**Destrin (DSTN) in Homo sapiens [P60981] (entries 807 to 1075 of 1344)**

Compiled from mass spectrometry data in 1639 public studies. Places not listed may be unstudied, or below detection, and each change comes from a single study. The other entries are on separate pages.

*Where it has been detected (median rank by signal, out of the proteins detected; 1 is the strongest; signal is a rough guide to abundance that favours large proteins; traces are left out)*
- C1R cells	no. 1100 of 2200 (1 study)
- pancreatic stroma	no. 1000 of 2000 (1 study)
- PL-21 cells	no. 1700 of 5700 (1 study)
- CD8+ T cells	no. 1100 of 2100 (3 studies, 650 to 1400)
- MOLT-4 cells	no. 1800 of 5600 (2 studies, 1500 to 2000)
- Kasumi-1 cells	no. 1700 of 5000 (2 studies)
- bone marrow leukemic blasts	no. 1100 of 2200 (1 study)
- SET-2 cells	no. 1800 of 5900 (1 study)
- skeletal muscle	no. 1100 of 2300 (14 studies, middle half 910 to 1400)
- neutrophils	no. 1500 of 3900 (2 studies, 1500 to 1600)
- macrophages	no. 1500 of 3600 (2 studies, 870 to 2100)
- H292 cells	no. 1000 of 1700 (1 study)
- hepatocytes	no. 1500 of 3500 (7 studies, 890 to 2000)
- HepAD38 cells	no. 1700 of 4400 (1 study)
- SU-DIPGXIII cells	no. 1300 of 2600 (1 study)
- 92-1 cells	no. 1400 of 2900 (1 study)
- iPSC-derived cardioids	no. 1700 of 4600 (1 study)
- proximal tubular epithelial cells	no. 2000 of 6400 (1 study)
- MV4-11 cells	no. 2100 of 6700 (5 studies, 820 to 4100)
- tumor	no. 2000 of 6200 (1 study)
- OCI-AML2 cells	no. 2000 of 6100 (1 study)
- MKN45 cells	no. 1300 of 2400 (1 study)
- HFF cells infected with parasites (Toxoplasma gondii with Homo sapiens)	no. 1700 of 4000 (1 study)
- U937 cells	no. 2000 of 5800 (5 studies, 890 to 2700)
- OMM2.3 cells	no. 1500 of 3300 (1 study)
- NUGC-4 cells	no. 1300 of 2300 (1 study)
- HPB-ALL cells	no. 1500 of 3200 (1 study)
- low-density neutrophils	no. 1600 of 3200 (1 study)
- A1847 cells	no. 1800 of 4400 (1 study)
- blood neutrophils	no. 1700 of 4000 (6 studies, 1100 to 2100)
- SU.86.86 cells	no. 2500 of 7900 (1 study)
- EOL-1 cells	no. 2100 of 5900 (1 study)
- OCI-AML5 cells	no. 2100 of 5900 (1 study)
- skull bone marrow	no. 1800 of 4300 (1 study)
- breast cell lines	no. 1400 of 2300 (1 study)
- type 2 skeletal muscle fibers	no. 1200 of 1900 (1 study)
- skull	no. 1800 of 4200 (2 studies, 1400 to 2300)
- acute myeloid leukemia cells	no. 1900 of 4300 (1 study)
- ABC-1 cells	no. 1700 of 3300 (1 study)
- skin-derived mast cells	no. 1800 of 4100 (1 study)
- metastatic tumor	no. 1300 of 2100 (1 study)
- peripheral blood leukemia cells	no. 2200 of 5600 (3 studies, 1800 to 3300)
- THP-1 cells (Homo sapiens with Semliki Forest virus)	no. 2000 of 4900 (1 study)
- CD34+ bone marrow cells	no. 1900 of 4100 (1 study)
- SIG-M5 cells	no. 2300 of 5800 (1 study)
- renal proximal tubular epithelial cells	no. 2600 of 7500 (1 study)
- KMS-34 cells	no. 2100 of 4700 (1 study)
- renal proximal tubular epithelial cells (Homo sapiens with BK polyomavirus)	no. 2600 of 7500 (1 study)
- MDA-MB-435 cells	no. 1400 of 2000 (1 study)
- NALM-6 cells	no. 2800 of 8100 (1 study)
- Patu-T cells	no. 1600 of 2800 (1 study)
- LNCaP AI cells	no. 2600 of 6700 (1 study)
- PLB-985 cells	no. 2500 of 5900 (1 study)
- KBM-7 cells	no. 2800 of 7500 (1 study)
- Huh7 cells (Homo sapiens with SARS coronavirus)	no. 2600 of 6500 (1 study)
- U1 cells (Homo sapiens with Human immunodeficiency virus 1)	no. 2600 of 6400 (1 study)
- NB4 cells	no. 2300 of 4900 (2 studies, 1900 to 2600)
- KG-1a cells	no. 2500 of 6000 (1 study)
- peripheral blood mononuclear cells	no. 2500 of 5900 (5 studies, 580 to 3300)
- Huh7 cells (Homo sapiens with MERS coronavirus)	no. 2700 of 6900 (1 study)
- AML blasts	no. 2500 of 5800 (2 studies, 2300 to 2700)
- Mono-Mac-6 cells	no. 2600 of 6000 (1 study)
- Expi293F cells	no. 2000 of 3400 (1 study)
- SUP-T1 cells	no. 1800 of 2700 (2 studies, 1600 to 2000)
- monocytes	no. 2100 of 3400 (2 studies, 1500 to 2600)
- OCI-AML3 cells	no. 2300 of 4300 (3 studies, 1900 to 2600)
- SKM-1 cells	no. 2700 of 6000 (1 study)
- melanoma tumor	no. 1800 of 2700 (1 study)
- urothelial tumor cells	no. 2200 of 3700 (1 study)
- chronic lymphocytic leukemia cells	no. 2300 of 4000 (2 studies, 2200 to 2300)
- B cells	no. 2500 of 4900 (2 studies, 1600 to 3400)
- RS4;11 cells	no. 2800 of 5800 (1 study)
- lymphoblastoid cells	no. 2200 of 3600 (2 studies, 1600 to 2900)
- MM6 cells	no. 2900 of 5900 (1 study)
- SCC13 cells	no. 2500 of 4400 (1 study)
- CHME3 cells	no. 2300 of 3800 (1 study)
- urothelial tumoroids	no. 2300 of 3800 (1 study)
- SD-1 cells	no. 2800 of 5700 (1 study)
- OCI-Ly1 cells	no. 3400 of 7900 (1 study)
- ERα-CALUX cells	no. 2600 of 4700 (1 study)
- NCI-H23 cells	no. 2900 of 5400 (2 studies, 850 to 5000)
- KG-1 cells	no. 3100 of 6000 (1 study)
- pelvis bone marrow	no. 3000 of 5500 (1 study)
- RC-K8 cells	no. 3700 of 7800 (1 study)
- TEX cells	no. 3500 of 6800 (1 study)
- vertebra bone marrow	no. 3200 of 5400 (1 study)
- JJN-3 cells	no. 4000 of 8400 (1 study)
- NCI-H929 cells	no. 4400 of 8500 (1 study)
- D283 Med cells	no. 4700 of 9600 (1 study)
- peripheral blood AML blasts	no. 3800 of 5500 (1 study)
- ML-2 cells	no. 3900 of 5800 (1 study)

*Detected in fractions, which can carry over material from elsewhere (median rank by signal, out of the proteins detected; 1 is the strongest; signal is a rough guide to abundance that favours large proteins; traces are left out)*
- endothelial cell-pericyte junctions, cell-cell junctions	no. 30 of 630 (1 study)
- aorta, heparin cation exchange peak	no. 70 of 1900 (1 study)
- HIPEC cells, extracellular vesicles	no. 83 of 2200 (1 study)
- fibroblasts, cytosol	no. 140 of 6100 (1 study)
- SiHa cells, cytoplasm	no. 85 of 2200 (1 study)
- fibroblasts, cytosol (Homo sapiens with Murine respirovirus)	no. 140 of 5900 (1 study)
- aorta, whole extract	no. 65 of 1200 (1 study)
- MDA-MB-231 cells, cytosol	no. 130 of 4200 (1 study)
- HIPEC cells, extracellular vesicles (Homo sapiens with Human betaherpesvirus 5)	no. 110 of 2300 (1 study)
- cancer-associated myofibroblasts, culture medium	no. 76 of 1000 (1 study)
- naive pluripotent stem cells, chromatin	no. 180 of 5600 (1 study)
- engineered vascular tissue, soluble extract	no. 250 of 8100 (1 study)
- OE21 cells, culture medium	no. 97 of 1200 (1 study)
- seminal plasma, extracellular vesicles	no. 130 of 2200 (1 study)
- engineered vascular tissue, ECM-enriched extract (guanidine)	no. 250 of 7800 (1 study)
- lung, soluble fraction	no. 140 of 2300 (1 study)
- breast cancer cell lines, culture medium	no. 110 of 1500 (1 study)
- vascular smooth muscle cells, extracellular vesicles	no. 180 of 3900 (1 study)
- frontal cortex, sarkosyl-insoluble fraction	no. 140 of 2100 (1 study)
- iPSC-derived astrocytes, extracellular vesicles	no. 180 of 3600 (1 study)
- foreskin fibroblasts, cytoplasm	no. 240 of 5900 (1 study)
- PANC-1 cells, extracellular vesicles	no. 160 of 2500 (1 study)
- bronchial epithelial cells, mucus	no. 200 of 4000 (1 study)
- A549 cells, early endosomes (Homo sapiens with Influenza A virus)	no. 280 of 7400 (1 study)
- MDA-MB-231 cells, membranes	no. 220 of 4300 (1 study)
- MCF7 cells, cytosol	no. 94 of 810 (1 study)
- aorta, anion exchange late peak	no. 120 of 1200 (1 study)
- A549 cells, late endosomes (Homo sapiens with Influenza A virus)	no. 290 of 7200 (1 study)
- brain, sarkosyl-insoluble fraction	no. 170 of 2500 (1 study)
- pancreatic cancer cell lines, cell surface	no. 210 of 3600 (1 study)
- brain microvascular endothelial cells, culture medium	no. 150 of 1700 (1 study)
- LoVo cells, culture medium	no. 170 of 2100 (1 study)
- IMR-90 cells, soluble fraction	no. 310 of 7100 (1 study)
- MCF10A cells, extracellular vesicles	no. 140 of 1300 (2 studies, 67 to 200)
- nasal epithelial cells, mucus	no. 240 of 4000 (1 study)
- myotubes, culture medium	no. 190 of 2500 (1 study)
- aorta, anion exchange early peak	no. 130 of 1200 (1 study)
- 16HBE14o- cells, microvesicles	no. 240 of 3800 (1 study)
- BEAS-2B cells, cytoplasm	no. 240 of 3800 (1 study)
- HBEC34-KT cells, culture medium	no. 150 of 1400 (1 study)
- iPSC-derived astrocytes, extracellular vesicles (Homo sapiens with JC polyomavirus)	no. 240 of 3600 (1 study)
- iPSC-derived motor neurons, synaptosomes	no. 230 of 3300 (1 study)
- brain white matter, myelin	no. 280 of 4600 (1 study)
- virions (Zaire ebolavirus with Homo sapiens)	no. 240 of 3300 (1 study)
- MOLM-14 cells, extracellular vesicles	no. 230 of 2800 (1 study)
- HUVEC, culture medium	no. 240 of 3100 (1 study)
- BJ fibroblasts, protein aggregates	no. 180 of 1500 (1 study)
- stem cells from human exfoliated deciduous teeth, culture medium	no. 220 of 2100 (1 study)
- HEK293F cells, cytosol	no. 260 of 2900 (1 study)
- virions (Human betaherpesvirus 5 with Homo sapiens)	no. 230 of 2300 (2 studies, 220 to 250)
- pancreatic ductal adenocarcinoma cells, secretome	no. 280 of 3100 (1 study)
- Jurkat cells, extracellular vesicles	no. 320 of 4100 (2 studies, 170 to 470)
- iPSC-derived astrocytes, culture medium	no. 280 of 3100 (1 study)
- LS1034 cells, culture medium	no. 390 of 5700 (1 study)
- parietal cortex, extracellular matrix	no. 120 of 590 (1 study)
- HCT116 cells, extracellular vesicles	no. 220 of 1800 (1 study)
- 16HBE14o- cells, microvesicles (Homo sapiens with Mycobacteroides abscessus)	no. 350 of 4500 (1 study)
- bone marrow mesenchymal stem cells, culture medium	no. 160 of 870 (1 study)
- HepaRG cells, culture medium	no. 140 of 640 (1 study)
- spinal cord, synaptoneurosomes	no. 420 of 5500 (1 study)
- HUVEC, extracellular vesicles (Homo sapiens with Zika virus)	no. 140 of 660 (1 study)
- amniotic epithelial cells, culture medium	no. 170 of 890 (1 study)
- HEK293F cells, cytoplasm	no. 430 of 5700 (1 study)
- iPSC-derived cardiomyocytes, culture medium	no. 220 of 1500 (1 study)
- kidney machine perfusate, depleted of abundant proteins	no. 140 of 600 (1 study)
- JEG-3 cells, extracellular vesicles (Homo sapiens with Zika virus)	no. 240 of 1600 (1 study)
- prostate cancer cells, culture medium	no. 350 of 3600 (2 studies, 59 to 650)
- palmar fascia, decellularized extracellular matrix	no. 120 of 430 (1 study)
- SW480 cells, culture medium	no. 360 of 3700 (2 studies, 280 to 450)
- pancreatic stellate cells, culture medium	no. 280 of 2100 (1 study)
- trophectoderm stem cells, extracellular vesicles	no. 290 of 2300 (1 study)
- cardiac progenitor cells, extracellular vesicles	no. 220 of 1300 (1 study)
- appendix, lysosome-enriched fraction	no. 280 of 2100 (1 study)
- T128 cells, cell surface	no. 320 of 2800 (1 study)
- pancreatic cancer stem cells, culture medium	no. 230 of 1400 (1 study)
- PLB-985 cells, extracellular vesicles (Homo sapiens with Aspergillus fumigatus)	no. 250 of 1500 (1 study)
- A3.01 cells, extracellular vesicles	no. 180 of 770 (1 study)
- 16HBE14o- cells, extracellular vesicles	no. 220 of 1200 (1 study)
- glioblastoma cells, culture medium	no. 310 of 2400 (1 study)
- fetal cortex cerebroids, soluble ECM fraction	no. 350 of 2800 (1 study)
- HT-29 cells, extracellular vesicles	no. 320 of 2300 (1 study)
- JEG-3 cells, extracellular vesicles	no. 270 of 1600 (1 study)
- blood plasma, extracellular vesicles	no. 200 of 950 (3 studies, 93 to 520)
- HCT116 cells, culture medium	no. 330 of 2400 (2 studies, 280 to 380)
- HT-29 cells, culture medium	no. 310 of 2200 (1 study)
- brain microvascular endothelial cells, extracellular vesicles	no. 260 of 1500 (3 studies, 250 to 350)
- spinal cord, insoluble fraction	no. 180 of 690 (1 study)
- HUVEC, extracellular matrix deposit	no. 290 of 1700 (1 study)
- LoVo cells, extracellular vesicles	no. 320 of 2000 (1 study)
- N/TERT keratinocytes, cell surface	no. 380 of 2800 (1 study)
- platelets, secretome	no. 310 of 1900 (1 study)
- amniotic mesenchymal stem cells, culture medium	no. 220 of 970 (1 study)
- Caco-2 cells, extracellular vesicles	no. 300 of 1700 (1 study)
- PANC-1 cells, culture medium	no. 340 of 2200 (2 studies, 200 to 480)
- iPSC-derived cardiac fibroblast matrix, decellularized extracellular matrix	no. 550 of 5700 (1 study)
- angular gyrus, Sarkosyl-soluble fraction	no. 460 of 4000 (1 study)
- keratinocytes, culture medium	no. 300 of 1600 (1 study)
- HEK293 cells, cytosol	no. 440 of 3500 (1 study)
- COLO 205 cells, culture medium	no. 360 of 2200 (1 study)
- HepG2 cells, culture medium	no. 260 of 1100 (1 study)
- RL95-2 cells, extracellular vesicles	no. 290 of 1400 (1 study)
- MIA PaCa-2 cells, culture medium	no. 390 of 2600 (2 studies, 330 to 460)
- pancreatic cancer cells, culture medium	no. 280 of 1300 (1 study)
- cerebral cortex, microvessels	no. 600 of 6100 (1 study)
- breast adipose tissue, extracellular vesicles	no. 370 of 2300 (1 study)
- MDA-MB-231 cells, extracellular vesicles	no. 330 of 1800 (7 studies, 65 to 530)
- urine, extracellular vesicles	no. 330 of 1700 (5 studies, 160 to 550)
- N/TERT keratinocytes, culture medium	no. 220 of 740 (1 study)
- DOK cells, migrasomes	no. 380 of 2300 (1 study)
- HNSCC cell lines, culture medium	no. 440 of 3000 (1 study)
- substantia nigra, neuromelanin granules	no. 340 of 1800 (1 study)
- Caco-2 cells, culture medium	no. 380 of 2100 (2 studies, 270 to 500)
- skin, cellular extract	no. 320 of 1500 (1 study)
- HT-1197 cells, amyloid fraction	no. 320 of 1500 (1 study)
- NCI-H2081 cells, culture medium	no. 320 of 1400 (1 study)
- LAPC-4 cells, extracellular vesicles	no. 640 of 5600 (1 study)
- cingulate gyrus, sarkosyl-insoluble fraction	no. 280 of 1100 (1 study)
- MDA-MB-468 cells, culture medium	no. 430 of 2400 (1 study)
- MDA-MB-231 cells, culture medium	no. 450 of 2700 (3 studies, 450 to 710)
- lung, insoluble fraction	no. 320 of 1400 (1 study)
- HPDE cells, culture medium	no. 390 of 2000 (1 study)
- Huh7 cells, culture medium	no. 340 of 1400 (1 study)
- frontal cortex, aggregate-depleted supernatant	no. 350 of 1500 (1 study)
- MIA PaCa-2 cells, soluble fraction	no. 400 of 2000 (1 study)
- frontal cortex, high-speed pellet	no. 300 of 1100 (1 study)
- iPSC-derived cortical neurons, insoluble fraction	no. 530 of 3200 (1 study)
- H2228 cells, culture medium	no. 340 of 1300 (1 study)
- neuroblastoma xenograft, plasma membrane	no. 630 of 4300 (1 study)
- ARPE-19 cells, extracellular vesicles	no. 400 of 1700 (1 study)
- RPE1 cells, DNA-protein cross-links	no. 450 of 2200 (1 study)
- fibroblasts, mitochondria-enriched membranes	no. 540 of 3100 (1 study)
- MHCC97L cells, extracellular vesicles	no. 370 of 1500 (1 study)
- PLB-985 cells, extracellular vesicles	no. 390 of 1500 (1 study)
- kidney organoids, extracellular matrix	no. 600 of 3500 (1 study)
- ascites, extracellular vesicles	no. 490 of 2400 (2 studies, 440 to 540)
- umbilical vein endothelial cells, mitochondria (Homo sapiens with Acinetobacter baumannii)	no. 510 of 2600 (1 study)
- HEK293 cells, culture medium	no. 520 of 2500 (1 study)
- dental pulp stem cells, culture medium	no. 500 of 2300 (1 study)
- foreskin fibroblasts, nucleus	no. 690 of 4500 (1 study)
- U937 cells, culture medium	no. 480 of 2100 (1 study)
- MDA-MB-231 cells, sheddome supernatant	no. 480 of 2100 (1 study)
- bone marrow mesenchymal stromal cells, culture medium	no. 470 of 1900 (1 study)
- HD-MB03 cells, nucleus	no. 500 of 2200 (1 study)
- mesenchymal stromal cells, extracellular vesicles	no. 500 of 2200 (1 study)
- MCF7 cells, membrane and organelle fraction	no. 460 of 1800 (1 study)
- AGS cells, extracellular vesicles (Homo sapiens with Helicobacter pylori)	no. 440 of 1600 (1 study)
- blood plasma, depleted of abundant proteins	no. 610 of 3000 (3 studies, 280 to 810)
- MDA-MB-231 cells, nucleus	no. 770 of 4600 (1 study)
- white matter, extracellular vesicles	no. 670 of 3500 (1 study)
- pancreatic cancer cell lines, nucleus	no. 620 of 2800 (1 study)
- HEK293F cells, nucleus	no. 850 of 5100 (1 study)
- cerebral cortex, sarkosyl-insoluble fraction	no. 510 of 1800 (1 study)
- HCT116 cells, cytoplasm	no. 650 of 3000 (2 studies, 580 to 730)
- HCT116 cells, nucleus	no. 590 of 2300 (1 study)
- THP-1 cells, culture medium	no. 550 of 2000 (1 study)
- fetal cortex cerebroids, insoluble extracellular matrix fraction	no. 620 of 2500 (1 study)
- 3D bone model, culture medium	no. 600 of 2300 (1 study)
- NBL-S cells, plasma membrane	no. 880 of 4800 (1 study)
- apoptotic bodies, extracellular vesicles	no. 600 of 2200 (1 study)
- skin, amyloid fibril extract	no. 550 of 1900 (1 study)
- MCF-7 cells, extracellular vesicles	no. 630 of 2400 (2 studies, 520 to 730)
- myeloma plasma cells, cell surface	no. 580 of 2000 (1 study)
- HCT116 cells, membranes	no. 810 of 3800 (1 study)
- HEK293T cells, extracellular vesicles	no. 870 of 4200 (1 study)
- BEAS-2B cells, nucleus	no. 820 of 3600 (1 study)
- cancer-associated fibroblasts, culture medium	no. 880 of 4100 (1 study)
- IMR-5 cells, plasma membrane	no. 940 of 4500 (1 study)
- kidney organoids, cellular fraction	no. 910 of 4100 (1 study)
- amniotic fluid, extracellular vesicles	no. 830 of 3400 (3 studies, 360 to 920)
- Expi293F cells, extracellular vesicles	no. 770 of 2900 (1 study)
- fetal cortex cerebroids, cellular CHAPS-soluble fraction	no. 750 of 2700 (1 study)
- Huh7 cells, cytoplasm	no. 1100 of 5700 (1 study)
- HEK293F cells, microsomes	no. 860 of 3500 (1 study)
- KM12L4a cells, culture medium	no. 770 of 2700 (1 study)
- pancreatic cancer cell lines, culture medium	no. 970 of 4100 (1 study)
- SK-N-BE(2)-C cells, plasma membrane	no. 1100 of 4900 (1 study)
- hippocampus, RIPA buffer extract	no. 1000 of 4200 (1 study)
- IMR-90 cells, insoluble fraction	no. 1400 of 7300 (1 study)